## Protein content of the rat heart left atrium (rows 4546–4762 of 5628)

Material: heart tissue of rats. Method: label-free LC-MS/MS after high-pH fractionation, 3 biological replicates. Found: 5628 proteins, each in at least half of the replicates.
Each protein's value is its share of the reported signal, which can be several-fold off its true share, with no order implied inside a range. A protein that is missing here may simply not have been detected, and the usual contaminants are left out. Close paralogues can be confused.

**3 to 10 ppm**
  Abca2 – ATP-binding cassette, subfamily A (ABC1), member 2
  Abca9 – ATP-binding cassette, subfamily A (ABC1), member 9
  Ablim2 – Actin-binding LIM protein 2
  Acot1 – acyl-CoA thioesterase 1
  Adh1c – alcohol dehydrogenase 1 (class I)
  Aes – amino-terminal enhancer of split
  Agap1 – ArfGAP with GTPase domain, ankyrin repeat and PH domain 1
  Agtpbp1 – ATP/GTP binding protein 1
  Ahnak2 – AHNAK nucleoprotein 2
  Ang2 – angiogenin, ribonuclease, RNase A family, 5
  Ankrd46 – Ankyrin repeat domain-containing protein 46
  Anxa9 – annexin A9
  Apbb2 – amyloid beta (A4) precursor protein-binding, family B, member 2
  Arhgef10 – Rho guanine nucleotide exchange factor (GEF) 10
  Arhgef40 – Rho guanine nucleotide exchange factor (GEF) 40
  Atg9a – Autophagy-related protein 9A
  Atp1a3 – ATPase, Na+/K+ transporting, alpha 3 polypeptide
  Atp23 – XRCC6 binding protein 1
  AU040320 – dyslexia susceptibility 2-like
  Aven – apoptosis, caspase activation inhibitor
  Avil – Advillin
  Bak1 – BCL2-antagonist/killer 1
  Becn1 – beclin 1, autophagy related
  Bicd1 – bicaudal D homolog 1 (Drosophila)
  Bloc1s3 – biogenesis of lysosomal organelles complex-1, subunit 3
  Braf – B-Raf proto-oncogene, serine/threonine kinase
  Cep170 – Uncharacterized protein
  Champ1 – chromosome alignment maintaining phosphoprotein 1
  Chuk – conserved helix-loop-helix ubiquitous kinase
  Clec14a – C-type lectin domain family 14, member A
  Cmc2 – C-x(9)-C motif containing 2
  Cmtr1 – Cap-specific mRNA (nucleoside-2'-O-)-methyltransferase 1
  Cpsf3 – cleavage and polyadenylation specific factor 3, 73kDa
  Crnkl1 – crooked neck pre-mRNA splicing factor 1
  Cryzl1 – crystallin, zeta (quinone reductase)-like 1
  Ctbs – Di-N-acetylchitobiase
  Ctcf – CCCTC-binding factor (zinc finger protein)
  Ctdsp1 – CTD (carboxy-terminal domain, RNA polymerase II, polypeptide A) small phosphatase 1
  Ctr9 – CTR9, Paf1/RNA polymerase II complex component
  Cttnbp2nl – CTTNBP2 N-terminal like
  Ddx39a – DEAD (Asp-Glu-Ala-Asp) box polypeptide 39A
  Dennd5b – DENN/MADD domain containing 5B
  Dhx36 – ATP-dependent DNA/RNA helicase DHX36
  Diap2 – diaphanous-related formin 2
  Dlg2 – discs, large homolog 2 (Drosophila)
  Dmxl2 – Dmx-like 2
  Dnajc2 – DnaJ (Hsp40) homolog, subfamily C, member 2
  Dtymk – deoxythymidylate kinase (thymidylate kinase)
  Efnb1 – ephrin B1
  Elmo2 – engulfment and cell motility 2
  Elmod2 – ELMO/CED-12 domain containing 2
  Elp6 – Elongator complex protein 6
  Eml3 – echinoderm microtubule associated protein like 3
  ENSRNOG00000010062 – Uncharacterized protein
  ENSRNOG00000042319 – Uncharacterized protein
  ENSRNOG00000047207 – Uncharacterized protein
  ENSRNOG00000050730 – Uncharacterized protein
  Eogt – EGF domain-specific O-linked N-acetylglucosamine (GlcNAc) transferase
  Exosc2 – exosome component 2
  Exosc5 – exosome component 5
  Faim – Fas apoptotic inhibitory molecule 1
  Fam213b – family with sequence similarity 213, member B
  Fcer1g – Fc fragment of IgE, high affinity I, receptor for
  Fgfr1op2 – FGFR1 oncogene partner 2
  Fggy – FGGY carbohydrate kinase domain containing
  Filip1l – filamin A interacting protein 1-like
  Foxk1 – forkhead box K1
  Fyttd1 – forty-two-three domain containing 1
  Gkap1 – G kinase anchoring protein 1
  Golga1 – golgin A1
  Gosr1 – golgi SNAP receptor complex member 1
  Gstt3 – glutathione S-transferase, theta 3
  Hebp2 – heme binding protein 2
  Hmgcs1 – Hydroxymethylglutaryl-CoA synthase, cytoplasmic
  Homer2 – homer homolog 2 (Drosophila)
  Hook1 – hook microtubule-tethering protein 1
  Htra1 – HtrA serine peptidase 1
  Idi1 – isopentenyl-diphosphate delta isomerase 1
  Ifi35 – interferon-induced protein 35
  Igsf3 – immunoglobulin superfamily, member 3
  Inf2 – Uncharacterized protein
  Ints13 – asunder, spermatogenesis regulator
  Ints7 – integrator complex subunit 7
  Ipo11 – importin 11
  Iqcb1 – IQ motif containing B1
  Iqsec1 – IQ motif and Sec7 domain 1
  Itga3 – integrin, alpha 3
  Jam2 – junctional adhesion molecule 2
  Lemd3 – LEM domain containing 3
  Letmd1 – LETM1 domain containing 1
  Lims2 – LIM and senescent cell antigen like domains 2
  Lmf1 – lipase maturation factor 1
  LOC501437 – CD99 molecule-like 2
  Lrrc58 – leucine rich repeat containing 58
  Man1a1 – mannosidase, alpha, class 1A, member 1
  Mapkap1 – mitogen-activated protein kinase associated protein 1
  Mef2d – myocyte enhancer factor 2D
  Mfap1a – microfibrillar-associated protein 1A
  Mios – missing oocyte, meiosis regulator, homolog (Drosophila)
  Mkrn2 – makorin, ring finger protein, 2
  Mmgt1 – membrane magnesium transporter 1
  Mospd2 – motile sperm domain containing 2
  Mst1 – Macrophage stimulating 1 (hepatocyte growth factor-like)
  Mterf2 – MTERF domain containing 3
  Mtmr1 – myotubularin related protein 1
  Mtpap – mitochondrial poly(A) polymerase
  Mtrf1l – mitochondrial translational release factor 1-like
  Mvk – mevalonate kinase
  Myl12b – myosin, light chain 12B, regulatory
  Nck2 – NCK adaptor protein 2
  Nedd1 – neural precursor cell expressed, developmentally down-regulated 1
  Nes – nestin
  Neu1 – neuraminidase 1
  Nhlrc1 – E3 ubiquitin-protein ligase NHLRC1
  Nup210 – Nuclear pore membrane glycoprotein 210
  Nup58 – nucleoporin like 1
  P4ha2 – prolyl 4-hydroxylase, alpha polypeptide II
  P4htm – prolyl 4-hydroxylase, transmembrane
  Pcdh1 – protocadherin 1
  Pcmtd2 – protein-L-isoaspartate (D-aspartate) O-methyltransferase domain containing 2
  Pde4dip – phosphodiesterase 4D interacting protein
  Pdzd8 – PDZ domain containing 8
  Pelp1 – proline, glutamate and leucine rich protein 1
  Pex6 – Peroxisomal ATPase PEX6
  Pip4p2 – Type 2 phosphatidylinositol 4,5-bisphosphate 4-phosphatase
  Pitpnm1 – Membrane-associated phosphatidylinositol transfer protein 1
  Plcxd3 – phosphatidylinositol-specific phospholipase C, X domain containing 3
  Plekha5 – pleckstrin homology domain containing, family A member 5
  Pnkp – polynucleotide kinase 3-phosphatase
  Ppfibp2 – PTPRF interacting protein, binding protein 2 (liprin beta 2)
  Prkd1 – Serine/threonine-protein kinase D1
  Prmt3 – protein arginine methyltransferase 3
  Proz – protein Z, vitamin K-dependent plasma glycoprotein
  Psd3 – pleckstrin and Sec7 domain containing 3
  Ptk2b – Protein-tyrosine kinase 2-beta
  Ptprc – Receptor-type tyrosine-protein phosphatase C
  Rab23 – RAB23, member RAS oncogene family
  Rab33b – RAB33B, member RAS oncogene family
  Rab34 – Ras-related protein Rab-34
  Rbfa – ribosome binding factor A
  Rbm4 – RNA binding motif protein 4
  Rchy1 – ring finger and CHY zinc finger domain containing 1, E3 ubiquitin protein ligase
  Reep1 – receptor accessory protein 1
  RGD1306215 – similar to hypothetical protein MGC36831
  RGD1310352 – similar to HTGN29 protein
  Rmdn2 – Regulator of microtubule dynamics protein 2
  Rnf20 – ring finger protein 20, E3 ubiquitin protein ligase
  Rpp30 – ribonuclease P/MRP 30 subunit
  Rsrc2 – Arginine/serine-rich coiled-coil protein 2
  Rxra – retinoid X receptor alpha
  Samd4a – sterile alpha motif domain containing 4A
  Scoc – short coiled-coil protein
  Sec11c – SEC11 homolog C (S. cerevisiae)
  Sec23b – Sec23 homolog B (S. cerevisiae)
  Septin10 – Septin-10
  Serinc1 – Serine incorporator 1
  Sesn1 – sestrin 1
  Shoc2 – Leucine-rich repeat protein SHOC-2
  Sirpa – Tyrosine-protein phosphatase non-receptor type substrate 1
  Skap2 – Src kinase-associated phosphoprotein 2
  Slc25a32 – solute carrier family 25 (mitochondrial folate carrier) , member 32
  Slc25a34 – solute carrier family 25, member 34
  Slc2a1 – Solute carrier family 2, facilitated glucose transporter member 1
  Smndc1 – Survival of motor neuron-related-splicing factor 30
  Snx17 – sorting nexin 17
  Spcs1 – signal peptidase complex subunit 1 homolog (S. cerevisiae)
  Sphk2 – sphingosine kinase 2
  Spp2 – secreted phosphoprotein 2
  Sptlc1 – Serine palmitoyltransferase 1
  Stag1 – stromal antigen 1
  Stxbp2 – syntaxin binding protein 2
  Sytl4 – synaptotagmin-like 4
  Tax1bp3 – Tax1 (human T-cell leukemia virus type I) binding protein 3
  Tbc1d22a – TBC1 domain family, member 22a
  Tbx20
  Tcp11l2 – T-complex protein 11-like protein 2
  Tm9sf1 – Transmembrane 9 superfamily member 1
  Tmcc1 – transmembrane and coiled-coil domain family 1
  Tmem120a – transmembrane protein 120A
  Tmem163 – Transmembrane protein 163
  Tmem177 – Transmembrane protein 177
  Tmem214 – Transmembrane protein 214
  Tmem242 – similar to 5730437N04Rik protein
  Tmem38b – Trimeric intracellular cation channel type B
  Tmem41b – Transmembrane protein 41B
  Tor1b – torsin family 1, member B
  Tsc22d2 – TSC22 domain family, member 2
  Ttc39b – tetratricopeptide repeat domain 39B
  Ttc39c – hypothetical protein LOC686179
  Tubal3 – tubulin, alpha-like 3
  Ube2b – ubiquitin-conjugating enzyme E2B
  Ube2q1 – ubiquitin-conjugating enzyme E2Q family member 1
  Upk3b – uroplakin 3B
  Vipas39 – Spermatogenesis-defective protein 39 homolog
  Vnn3 – vanin 3
  Washc3 – coiled-coil domain containing 53
  Wdfy3 – WD repeat and FYVE domain containing 3
  Wdr81 – WD repeat domain 81
  Wipf1 – WAS/WASL interacting protein family, member 1
  Xxylt1 – xyloside xylosyltransferase 1
  Ypel5 – yippee-like 5 (Drosophila)
  Yrdc – yrdC N(6)-threonylcarbamoyltransferase domain containing
  Ythdc2 – YTH domain containing 2
  Zcchc6 – zinc finger, CCHC domain containing 6
  Zfp638 – zinc finger protein 638
  Znf830 – Zinc finger protein 830
  Zranb2 – zinc finger, RAN-binding domain containing 2

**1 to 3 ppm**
  Grb10 – growth factor receptor bound protein 10
  Kif3a – kinesin family member 3a
  Nhlrc3 – NHL repeat containing 3
  Pls1 – plastin 1
  Rapgef2 – Rap guanine nucleotide exchange factor (GEF) 2
  Spast – spastin
  Th – Tyrosine 3-monooxygenase
  Tmem30a – Cell cycle control protein 50A
  Usp40 – ubiquitin carboxyl-terminal hydrolase 40-like
  Zfyve1 – zinc finger, FYVE domain containing 1